PSME3-interacting protein (Psme3ip1) in Mus musculus

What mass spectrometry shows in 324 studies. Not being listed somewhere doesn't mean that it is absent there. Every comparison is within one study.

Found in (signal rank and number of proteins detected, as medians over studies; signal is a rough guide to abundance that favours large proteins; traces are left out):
- lung tumor-derived cells; no. 550 of 1800 (1 study)
- leukemia stem cells; no. 1100 of 6100 (2 studies, 460 to 1800)
- activated splenocytes; no. 1100 of 5000 (1 study)
- E0771 cells; no. 1200 of 6000 (1 study)
- cortical cultures; no. 560 of 1100 (1 study)
- tail tendon; no. 830 of 2300 (1 study)
- MII oocytes; no. 1400 of 5200 (2 studies, 1300 to 1400)
- neocortex; no. 1400 of 5100 (1 study)
- Th17 cells; no. 1500 of 6000 (1 study)
- Ba/F3 cells; no. 1600 of 5700 (1 study)
- MH22a cells; no. 1700 of 6300 (1 study)
- blood progenitor cells; no. 2000 of 8300 (1 study)
- late 1-cell embryo; no. 1600 of 5200 (2 studies, 1400 to 1700)
- lung tumor; no. 1600 of 5500 (1 study)
- late 2-cell embryo; no. 1600 of 5200 (2 studies, 1500 to 1700)
- blastocyst; no. 1700 of 5200 (2 studies, 1100 to 2200)
- cortical neurons; no. 1900 of 6900 (3 studies, 1800 to 2300)
- hematopoietic progenitor cells; no. 1900 of 6600 (1 study)
- spinal cord neural stem cells; no. 1700 of 5400 (1 study)
- mast cells; no. 1900 of 6600 (1 study)
- activated CD4+ T cells; no. 1700 of 4600 (2 studies, 1400 to 2000)
- BMA3.1A7 cells; no. 1800 of 5500 (1 study)
- C2C12 myoblasts; no. 1100 of 1700 (1 study)
- neural retina; no. 2000 of 6200 (2 studies, 1800 to 2300)
- diaphragm; no. 2100 of 6100 (1 study)
- naive CD4+ T cells; no. 1600 of 3800 (3 studies, 1100 to 2900)
- T cells; no. 2100 of 6100 (3 studies, 2000 to 2200)
- bone marrow pro/pre-B cells; no. 1700 of 4200 (1 study)
- CGR8 cells; no. 2100 of 6000 (1 study)
- MutuDC cells; no. 2100 of 6400 (1 study)
- lymph node T cells; no. 2200 of 7000 (1 study)
- induced regulatory T cells; no. 1600 of 3800 (1 study)
- CD4+ T cells; no. 2200 of 6600 (8 studies, middle half 1300 to 2500)
- LSK hematopoietic stem and progenitor cells; no. 1000 of 1500 (1 study)
- midbrain; no. 1900 of 5100 (1 study)
- neural stem cells; no. 2100 of 6000 (2 studies, 1700 to 2500)
- hepatoma cells; no. 2600 of 8600 (1 study)
- kidney medullary cells; no. 1800 of 4200 (1 study)
- posterior presomitic mesoderm; no. 2400 of 7400 (1 study)
- LLC cells; no. 2100 of 5500 (1 study)
- round spermatids; no. 2200 of 6100 (2 studies, 1900 to 2500)
- spleen; no. 2500 of 7800 (8 studies, middle half 1700 to 3400)
- IMG microglial cells; no. 2600 of 8100 (1 study)
- embryonic stem cells; no. 2000 of 5000 (23 studies, middle half 1600 to 2200)
- thymus; no. 2500 of 7800 (3 studies, 1700 to 3000)
- skin fibroblasts; no. 2100 of 5400 (1 study)
- immortalized bone marrow-derived macrophages; no. 2100 of 5100 (3 studies, 2000 to 2100)
- neuroblastoma tumor; no. 2600 of 8200 (2 studies, 2200 to 3100)
- somites; no. 2500 of 7500 (1 study)
- cultured hippocampal neurons; no. 2000 of 4400 (1 study)
- embryonic fibroblasts; no. 2400 of 6800 (14 studies, middle half 2200 to 3500)
- head; no. 2200 of 5800 (1 study)
- retinal progenitor cells; no. 2000 of 4700 (1 study)
- blood basophils; no. 1800 of 3700 (1 study)
- lung fibroblasts; no. 2500 of 7100 (1 study)
- anterior presomitic mesoderm; no. 2600 of 7500 (1 study)
- spermatogonia; no. 2300 of 5900 (2 studies, 1100 to 3500)
- preMegE bone marrow progenitors; no. 2000 of 4200 (1 study)
- embryo; no. 2200 of 5400 (2 studies, 2000 to 2500)
- intestine; no. 2600 of 7600 (3 studies, 2300 to 3300)
- Th2 cells; no. 2600 of 7200 (2 studies, 2100 to 3100)
- muscle stem cells; no. 2500 of 6900 (1 study)
- bone marrow monocytes; no. 2000 of 4100 (1 study)
- natural killer cells; no. 2100 of 4600 (1 study)
- B16 cells; no. 2300 of 5600 (1 study)
- preCFU-E bone marrow progenitors; no. 2100 of 4400 (1 study)
- CD8+ T cells; no. 2600 of 6600 (13 studies, middle half 2200 to 2800)
- embryonic cerebral cortex; no. 2500 of 6200 (2 studies, 1900 to 3100)
- BV-2 cells; no. 2500 of 6200 (3 studies, 2100 to 2500)
- spinal cord stem cell cultures; no. 2200 of 4900 (1 study)
- Hoxb8 progenitor cells; no. 2200 of 4800 (1 study)
- pancreatic cancer cells; no. 2700 of 7100 (1 study)
- oocytes; no. 1900 of 3600 (4 studies, 1300 to 2900)
- NCU10K cells; no. 1900 of 3600 (1 study)
- 1-cell embryo; no. 1600 of 2500 (1 study)
- microglia; no. 2700 of 7000 (5 studies, 1700 to 4800)
- fibroblasts; no. 2900 of 7900 (1 study)
- spleen B cells; no. 2600 of 5900 (2 studies, 2500 to 2600)
- lung adenocarcinoma cells; no. 2500 of 5500 (1 study)
- heart left ventricle; no. 1800 of 2900 (1 study)
- pancreatic epithelial cells; no. 2500 of 5400 (1 study)
- astrocytes; no. 2800 of 6800 (2 studies, 2700 to 2900)
- spleen T cells; no. 1900 of 3300 (1 study)
- podocytes; no. 2900 of 7400 (1 study)
- embryo head; no. 2900 of 7400 (1 study)
- large intestine; no. 2900 of 7300 (1 study)
- retina; no. 2300 of 4500 (7 studies, 620 to 2700)
- LM3 cells; no. 2600 of 5800 (1 study)
- femur; no. 2800 of 6200 (1 study)
- marginal zone B cells; no. 2400 of 4900 (1 study)
- splenic marginal zone B cells; no. 2400 of 4900 (1 study)
- gastruloids; no. 2500 of 5000 (1 study)
- spermatocytes; no. 2900 of 7000 (1 study)
- Hepa 1-6 cells; no. 3100 of 7800 (1 study)
- lens; no. 2000 of 3200 (1 study)
- B cells; no. 3000 of 6800 (2 studies, 2100 to 3800)
- naive CD8+ T cells; no. 2500 of 4700 (2 studies, 2000 to 3000)
- cortico-hippocampal neurons; no. 2300 of 3800 (1 study)
- brown adipose tissue; no. 2800 of 6000 (3 studies, 2800 to 4100)
- calvaria; no. 2500 of 4600 (1 study)
- striatum; no. 3000 of 6500 (4 studies, 2100 to 4400)
- ovary; no. 3100 of 6900 (2 studies, 2100 to 4000)
- cerebellum; no. 3100 of 6900 (3 studies, 3000 to 4800)
- forebrain; no. 3200 of 7600 (1 study)
- mini-oocytes; no. 2900 of 6000 (1 study)
- intestinal crypts; no. 2400 of 4100 (1 study)
- testis; no. 3200 of 7200 (5 studies, 1700 to 3700)
- bone marrow inflammatory monocytes; no. 3100 of 6700 (1 study)
- hepatocytes; no. 2900 of 5800 (2 studies, 1500 to 4400)
- bone marrow neutrophils; no. 2300 of 3400 (1 study)
- B16-F10 cells; no. 3300 of 7400 (1 study)
- cytotoxic T cells; no. 3100 of 6600 (5 studies, 2900 to 3800)
- cardiac outflow tract; no. 3100 of 6200 (1 study)
- pelvis; no. 3000 of 6100 (1 study)
- skeletal muscle; no. 3100 of 6500 (3 studies, 2300 to 4500)
- intestinal organoids; no. 2600 of 4600 (1 study)
- NIH-3T3 cells; no. 3100 of 6200 (4 studies, 2600 to 3500)
- small cell lung cancer cells; no. 3000 of 5700 (1 study)
- forearm bone; no. 3100 of 6400 (1 study)
- cortex; no. 3200 of 6700 (1 study)
- lineage-negative bone marrow cells; no. 2500 of 4000 (1 study)
- lung; no. 3200 of 6300 (9 studies, middle half 2500 to 4300)
- thalamus; no. 3800 of 8800 (1 study)
- Pfa1 cells; no. 2600 of 4100 (1 study)
- sublingual gland; no. 2500 of 3900 (1 study)
- AML12 cells; no. 2600 of 4100 (3 studies, 1600 to 3600)
- submandibular gland; no. 2500 of 3600 (1 study)
- mIMCD-3 cells; no. 2900 of 5100 (2 studies, 2900 to 3000)
- bone marrow-derived macrophages; no. 3300 of 6300 (6 studies, 2600 to 4100)
- glomerulus; no. 3300 of 6200 (2 studies, 2800 to 3700)
- cortical GFP-negative cells; no. 2600 of 3900 (2 studies, 2000 to 3200)
- cerebral cortex; no. 3400 of 6700 (6 studies, 2500 to 4700)
- hippocampus; no. 3400 of 6600 (7 studies, 3300 to 5300)
- bEnd.3 cells; no. 3100 of 5300 (2 studies, 3000 to 3100)
- epididymal white adipose tissue; no. 3300 of 6100 (2 studies, 1900 to 4600)
- pluripotent stem cells; no. 3500 of 7000 (1 study)
- γδT17 cells; no. 3300 of 6100 (1 study)
- pancreatic islets; no. 3200 of 5700 (2 studies, 2500 to 3900)
- lung neutrophils; no. 2600 of 3800 (1 study)
- cultured microglia; no. 3600 of 7000 (1 study)
- liver; no. 3300 of 6000 (27 studies, middle half 2600 to 3500)
- immortalized macrophages; no. 3000 of 4900 (1 study)
- intestinal epithelial cells; no. 3700 of 7300 (1 study)
- forebrain excitatory neurons; no. 2900 of 4700 (1 study)
- kidney; no. 3300 of 6000 (9 studies, middle half 3100 to 3900)
- peritoneal macrophages; no. 3600 of 6800 (1 study)
- peritoneal exudate cells; no. 3000 of 4700 (1 study)
- RAW264.7 cells; no. 3200 of 5300 (3 studies, 2800 to 3300)
- Neuro-2a cells; no. 3800 of 7200 (2 studies, 3600 to 4000)
- small intestine; no. 3200 of 5200 (1 study)
- spinal cord; no. 3800 of 6900 (1 study)
- heart; no. 3200 of 4900 (3 studies, 2500 to 4800)
- colon; no. 4300 of 8800 (3 studies, 1400 to 4600)
- MEF cells; no. 3300 of 5100 (1 study)
- distal colon; no. 3600 of 6000 (1 study)
- J774A.1 cells; no. 3600 of 5900 (1 study)
- AML cells; no. 3500 of 5600 (1 study)
- gonadal adipose tissue; no. 3700 of 6400 (1 study)
- preosteoclasts; no. 3500 of 5600 (1 study)
- C2C12 myotubes; no. 3500 of 5400 (2 studies, 2600 to 4300)
- pancreatic cancer organoids; no. 3400 of 5100 (1 study)
- subcutaneous white adipose tissue; no. 3700 of 6100 (3 studies, 2700 to 4500)
- proximal colon; no. 3700 of 5900 (1 study)
- brain; no. 4000 of 6900 (13 studies, middle half 3100 to 4500)
- glomeruli; no. 4800 of 9700 (1 study)
- ileum; no. 3900 of 6100 (1 study)
- colon epithelial cells; no. 4000 of 6200 (2 studies, 2800 to 5100)
- stomach; no. 4400 of 7700 (3 studies, 3300 to 4600)
- kidney glomerulus; no. 4800 of 8800 (1 study)
- splenic red pulp macrophages; no. 4100 of 6400 (1 study)
- tenocytes; no. 4100 of 6200 (1 study)
- liver sinusoidal endothelial cells; no. 4300 of 6500 (1 study)
- adipose tissue; no. 4300 of 6500 (1 study)
- pancreas; no. 4700 of 7900 (1 study)
- gonadal white adipocytes; no. 4700 of 7600 (1 study)
- NSC-34 cells; no. 4300 of 6300 (1 study)
- ML-1 cells; no. 4600 of 7000 (1 study)
- bone marrow; no. 4300 of 6200 (3 studies, 1700 to 4500)
- hypothalamus; no. 4500 of 6700 (2 studies, 4200 to 4900)
- spinal cord macrophages; no. 5200 of 8400 (1 study)

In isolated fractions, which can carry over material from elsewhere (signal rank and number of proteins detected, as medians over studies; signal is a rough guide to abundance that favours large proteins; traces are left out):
- bone marrow, membranes; no. 400 of 8500 (1 study)
- embryonic stem cells, chromatin; no. 1200 of 5600 (2 studies, 950 to 1500)
- bone marrow, cytoplasm; no. 1700 of 7300 (1 study)
- brain microvessels, microvascular fragments; no. 2500 of 9100 (1 study)

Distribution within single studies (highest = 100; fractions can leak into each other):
- MII oocytes 100, late 1-cell embryo 87, late 2-cell embryo 85, 4-cell embryo 67, down to 8-cell embryo 42
- microglia 100, BV-2 cells 53, cultured microglia 20
- liver 100, large intestine 98, small intestine 93, kidney 85, down to spleen 42
- fractions of neural stem cells: cytosol 100, whole 69, nucleus 25

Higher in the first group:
- activated vs naive [primary B cells from mouse lymph nodes]: 2.4× (n=3)
- anti-IgM + IL-4 (40 h) vs naive [B cells purified from lymph nodes of adult C57BL/6 mice]: 1.6× (n=3)
- heterozygous Chchd10 mutant knock-in vs wild type [heart tissue of mice]: 1.3× (n=4)
- LPS (24 h) vs untreated, in wild type cells [immortalized adult-derived mouse microglial (IMG) cells]: 2.1× (n=3)
- LPS (24 h) vs untreated, in Kdm5b knockout cells [immortalized adult-derived mouse microglial (IMG) cells]: 1.7× (n=3)
- wild-type Citrobacter rodentium infection vs uninfected [intestinal epithelial cells isolated from the colon of mice]: 1.5× (n=2)
- hepatocyte Tsc1 knockout with RagA GTP vs wild type [livers of adult female mice after 24 h fasting]: 1.3× (n=4)
- valinomycin vs vehicle [mouse NIH-3T3 fibroblasts]: 1.9× (n=3)
- early pachytene vs zygotene spermatocytes [sorted male germ cells from mouse testis]: 2.4× (n=3)

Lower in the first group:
- 8-cell embryo vs 4-cell embryo [mouse oocytes and preimplantation embryos]: 1.6× (n=3)
- TLR9 ligand added vs none, in wild-type B cells stimulated with anti-IgM and anti-CD40 [splenic CD23+ B cells from mice, purified and stimulated in vitro]: 1.4× (n=4)
- TLR9 ligand added vs none, in Rock1 knockout B cells stimulated with anti-IgM and anti-CD40 [splenic CD23+ B cells from mice, purified and stimulated in vitro]: 1.5× (n=4)
- CD3/CD28 activation for 48 h vs non-stimulated, empty vector [primary CD4+ T cells from mice transduced with an empty vector]: 1.7× (n=4)
- CRM12 C. rodentium-attached cells (6 dpi) vs uninfected [EpCAM+ colonic epithelial cells sorted from distal colon of C57BL/6 mice]: 1.6× (n=3)
- C. rodentium-attached vs non-attached cells, CRM12 infection at 6 dpi [EpCAM+ colonic epithelial cells sorted from distal colon of C57BL/6 mice]: 1.4× (n=3)
- CYLD-deficient vs wild-type, day 3 of reprogramming [mouse embryonic fibroblasts and early iPSC colonies during reprogramming with Yamanaka factors]: 2.5× (n=3)
- CYLD-deficient vs wild-type, day 4 of reprogramming [mouse embryonic fibroblasts and early iPSC colonies during reprogramming with Yamanaka factors]: 2.1× (n=3)
- day 4 neutrophils vs day 0 progenitors, control cells [neutrophils differentiated from mouse Hoxb8 cells for 4 days vs mouse Hoxb8 cell-derived progenitors, before differentiation]: 1.9× (n=3)
- Pam3CSK4 priming then transfected Kdo2-lipid A vs untreated [immortalized bone-marrow-derived macrophages from mice]: 3.7× (n=3)
- Pam3CSK4 priming then transfected lipid IVa vs untreated [immortalized bone-marrow-derived macrophages from mice]: 2.1× (n=3)
- 4 weeks vs 1 week of age [kidney of C57BL/6J mice]: 2.3× (n=10)
- postnatal day 1 vs embryonic day 15.5, wild type [whole lenses of postnatal day 1 C57BL/6J mice vs whole lenses of embryonic day 15.5 C57BL/6J mice]: 1.4× (n=3)
- AML1-ETO-driven vs MLL-AF9-driven leukemia [leukemia stem cell-enriched GFP+Kit+ bone marrow cells from mice transplanted with LSK cells transduced with an oncogene]: 1.6× (n=4)
- alectinib vs DMSO [mouse lung tumor-derived cells expressing Eml4-Alk variant 1]: 3.1× (n=4)
- lorlatinib vs DMSO [mouse lung tumor-derived cells expressing Eml4-Alk variant 1]: 3× (n=4)
- 24 h activation with anti-CD3/CD28 vs resting, young mice [naive CD4+ T cells purified from spleens of mice]: 1.5× (n=3)
- valinomycin with oleic acid vs valinomycin alone [mouse NIH-3T3 fibroblasts]: quantified only in Valinomycin (n=3)
- 24 h 2D culture of primary hepatocytes vs whole liver [primary hepatocytes isolated from liver of adult male C57BL/6NTac mice and 2D-cultured vs liver of adult male C57BL/6NTac mice]: 2× (n=8)
- zygotene vs leptotene spermatocytes [sorted male germ cells from mouse testis]: 3× (n=3)

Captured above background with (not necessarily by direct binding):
- MECP2 BioID pull-down vs luciferase BioID control [BioID streptavidin pull-downs from cultured mouse cortical neurons]: 2.5× (n=3)
- LysoTag lysosome IP vs mock IP [anti-HA pull-downs from homozygous VPS35 D620N knock-in mouse embryonic fibroblasts]: 7.9× (n=6)
- MCM2-TurboID pull-down vs control [streptavidin pull-downs of biotinylated proteins from S-phase synchronized mouse NIH3T3 cells]: quantified only in MCM2 (n=2)
- POLE3-TurboID pull-down vs control [streptavidin pull-downs of biotinylated proteins from S-phase synchronized mouse NIH3T3 cells]: quantified only in POLE3 (n=2)

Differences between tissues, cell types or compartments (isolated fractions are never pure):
- kidney vs liver, ZT7 [Mus musculus nuclear extract]: 1.6× higher (n=3)
- Lgr5-high cells vs Lgr5-low cells [Mus musculus]: 1.5× higher (n=12)
- liver vs brain [Mus musculus]: 1.3× higher (n=2)
- nucleus vs whole cell input [mouse neural stem cells]: 2.7× lower (n=4)
- nucleus vs cytosol [mouse neural stem cells]: 4.1× lower (n=4)